**VIT_18s0072g00970 PDZ domain-containing protein, Vitis vinifera**

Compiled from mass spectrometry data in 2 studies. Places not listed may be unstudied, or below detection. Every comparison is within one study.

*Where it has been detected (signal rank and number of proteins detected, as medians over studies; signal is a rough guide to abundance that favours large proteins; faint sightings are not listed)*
  leaf (Vitis vinifera with Grapevine red blotch virus)	#130 of 3000 (1 study)
  leaf	#140 of 2900 (1 study)
  young leaf	#230 of 2400 (1 study)
  young leaf (Vitis vinifera with Grapevine red blotch virus)	#250 of 2400 (1 study)
  leaf petiole	#470 of 3900 (1 study)
  leaf petiole (Vitis vinifera with Grapevine red blotch virus)	#550 of 4000 (1 study)
  berry mesocarp	#880 of 1400 (1 study)

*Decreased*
  veraison vs pre-veraison, in berry mesocarp of Niagara Rosada grapevine: 2.3-fold (n=3)
  post-veraison vs pre-veraison, in berry mesocarp of Niagara Rosada grapevine: 2.5-fold (n=3)